## mical3a, Protein-methionine sulfoxide oxidase mical3a, Danio rerio

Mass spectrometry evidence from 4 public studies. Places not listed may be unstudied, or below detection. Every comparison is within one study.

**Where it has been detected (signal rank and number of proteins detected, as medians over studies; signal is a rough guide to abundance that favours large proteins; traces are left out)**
  brain | rank 270 of 800 (1 study)
  retina | rank 760 of 1300 (1 study)
  atrium | rank 1600 of 5300 (1 study)
  ventricle | rank 1900 of 5000 (1 study)
  larval trunk | rank 2700 of 5700 (1 study)